# naxe – NAD(P)H-hydrate epimerase, Danio rerio

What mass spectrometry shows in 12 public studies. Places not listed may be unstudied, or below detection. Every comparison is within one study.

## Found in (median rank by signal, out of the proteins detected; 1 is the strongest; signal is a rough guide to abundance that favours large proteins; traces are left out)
  sperm  rank 580 of 4700 (1 study)
  brain  rank 370 of 800 (1 study)
  larval trunk  rank 1200 of 5700 (1 study)
  liver  rank 1200 of 5200 (1 study)
  embryo  rank 1300 of 5700 (2 studies, 780 to 1900)
  eye  rank 950 of 2700 (1 study)
  ventricle  rank 1300 of 5000 (1 study)
  atrium  rank 1300 of 5300 (1 study)
  PAC2 cells  rank 1500 of 6400 (1 study)
  heart  rank 740 of 1200 (1 study)
  larva  rank 1800 of 6000 (1 study)
  endothelial cells  rank 1300 of 2000 (1 study)

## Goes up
  zebrafish PAC2 embryonic cell line cultured cells; day 14 (stationary phase) vs day 8 (exponential phase): 1.5× (n=4)
  zebrafish PAC2 embryonic cell line cultured cells; day 28 (late stationary phase) vs day 4 (early exponential phase): 1.9× (n=3)
  zebrafish PAC2 embryonic cell line cultured cells; day 18 (early stationary phase) vs day 7 (mid-exponential phase): 1.5× (n=3)